BTBD10, BTB/POZ domain-containing protein 10, Homo sapiens

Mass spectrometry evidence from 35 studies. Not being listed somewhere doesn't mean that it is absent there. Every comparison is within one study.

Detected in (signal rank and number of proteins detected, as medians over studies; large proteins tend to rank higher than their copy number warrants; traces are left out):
  HaCaT cells | no. 4400 of 8400 (1 study)
  SK-MEL-147 cells | no. 4500 of 8000 (1 study)
  NCI-H1975 cells | no. 4600 of 7900 (1 study)
  BLM cells | no. 4600 of 7700 (1 study)
  MDA-MB-231 cells | no. 4400 of 7000 (2 studies, 4000 to 4800)
  HUVEC | no. 4200 of 6000 (1 study)
  LPS141 cells | no. 4900 of 8200 (1 study)
  A549 cells | no. 4900 of 8000 (2 studies, 4800 to 5000)
  SK-MEL-2 cells | no. 5000 of 8000 (1 study)
  MCF7 cells | no. 5000 of 8000 (2 studies, 5000 to 5100)
  HT-1080 cells | no. 5300 of 8900 (1 study)
  MIA PaCa-2 cells | no. 5200 of 8600 (1 study)
  A431 cells | no. 5000 of 7900 (1 study)
  HEK293 cells | no. 5000 of 7400 (2 studies, 4100 to 6000)
  RKO cells | no. 5100 of 7400 (1 study)
  1321N1 cells | no. 6200 of 11000 (1 study)
  SH-SY5Y cells | no. 5700 of 8400 (1 study)
  HCT116 cells | no. 7000 of 11000 (1 study)

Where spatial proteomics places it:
  cytosol | NCI-H727 cells
  proteasome | A549 cells

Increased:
  cultured human cells | covalent PIN1 inhibitor CL41 vs DMSO | 1.6x (n=2)
  cultured human cells | covalent PIN1 inhibitor CL71 vs DMSO | 1.5x (n=2)
  patient-derived GNS166 glioma stem cells cultured as adherent neural stem cell cultures | 5 µM FRB44 vs untreated | 1.5x (n=4)
  patient-derived GNS166 glioma stem cells cultured as adherent neural stem cell cultures | 5 µM FRB56 vs untreated | 1.6x (n=4)
  human HCT-116 colon cancer cells | CB039 (24 h) vs DMSO | 1.6x (n=4)
  human HEK293T cells | MLN4924 (2 µM, 24 h) vs DMSO | 3.4x (n=3)
  human HEK293T cells | MLN4924 vs DMSO in complete medium | 4.3x (n=4)
  human HEK293T cells | MLN4924 vs DMSO in cysteine-free medium | 3.4x (n=4)
  human IMR90 lung fibroblasts | replicative senescence vs proliferative cells | 1.5x (n=4)
  human IMR90 lung fibroblasts | 8 uM Bortezomib (4 h) vs untreated, proliferative cells | 1.5x (n=4)
  human JMSU1 bladder cancer cells | erdafitinib-resistant vs parental | 1.9x (n=3)
  human MDA-MB-231 breast cancer cells | NEDD4 siRNA knockdown vs control siRNA | 1.3x (n=3)
  human OPM2 multiple myeloma cells | 3 nM carfilzomib (16 h) vs DMSO | 1.7x (n=3)

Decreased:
  human A549 lung epithelial cells | A. baumannii outer membrane vesicles (100 μg/ml, 3 h) vs PBS | 1.7x (n=5)
  cultured human cells (FamC set) | Torin vs DMSO | 1.4x (n=4)
  cultured human cells | FBL knockdown vs scrambled control, 48 h | 1.4x (n=3)
  human hiPSC-derived Ngn2-induced neurons vs human hiPSCs | Ngn2-induced neurons (18 days) vs hiPSCs | 4.1x (n=2)
  H9 human embryonic stem cells differentiating into induced neurons by NGN2 induction | day 2 vs day 0 of neuronal differentiation | 1.3x (n=2)
  H9 human embryonic stem cells differentiating into induced neurons by NGN2 induction | day 4 vs day 0 of neuronal differentiation | 1.5x (n=2)
  H9 human embryonic stem cells differentiating into induced neurons by NGN2 induction | day 6 vs day 0 of neuronal differentiation | 1.9x (n=2)
  H9 human embryonic stem cells differentiating into induced neurons by NGN2 induction | day 8 vs day 0 of neuronal differentiation | 1.6x (n=2); this study has 2 more such comparisons
  human KOLF2.1J iPSCs differentiated into neurons in culture | day 3 of neuronal differentiation vs undifferentiated iPSCs | 2.2x (n=5)
  human KOLF2.1J iPSCs differentiated into neurons in culture | day 10 of neuronal differentiation vs undifferentiated iPSCs | 2.2x (n=5)
  human KOLF2.1J iPSCs differentiated into neurons in culture | day 14 of neuronal differentiation vs undifferentiated iPSCs | 2.2x (n=5)
  human KOLF2.1J iPSCs differentiated into neurons in culture | day 21 of neuronal differentiation vs undifferentiated iPSCs | 2.2x (n=5)
  human LNCaP cells | compound T (48 h) vs DMSO | 1.9x (n=3)
  human MDA-MB-231 breast cancer cells | palbociclib (7 days) vs DMSO, in serum-containing medium | 1.4x (n=2)
  human NB1 neuroblastoma cells | ALKAL2 with lorlatinib vs ALKAL2 alone, 24 h | 1.3x (n=2)
  human PANC-1 pancreatic carcinoma cells | vvDD-IL15 vaccinia virus infection vs mock | 1.5x (n=4)
  human PANC-1 pancreatic carcinoma cells | vvDD-IL2 vaccinia virus infection vs mock | 1.6x (n=4)
  human PC3 cells | compound T (48 h) vs DMSO | 2.7x (n=3)

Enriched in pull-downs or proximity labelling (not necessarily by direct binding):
  anti-RPA70 immunoprecipitates from FACS-sorted G1-phase human U-2 OS FUCCI cells vs anti-IgG control immunoprecipitates from FACS-sorted G1-phase human U-2 OS FUCCI cells | RPA70 pull-down vs IgG control | quantified only in RPA70 IP (n=4)

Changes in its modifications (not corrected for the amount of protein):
  S92 phosphorylation (Q9BSF8): human BL-2 Burkitt lymphoma cells | 30 min anti-IgM stimulation vs unstimulated, both with DMSO solvent | 1.4x higher (n=2)
  S92 phosphorylation (Q9BSF8): human retinal pigment epithelial cells | okadaic acid vs untreated | 1.4x lower (n=3)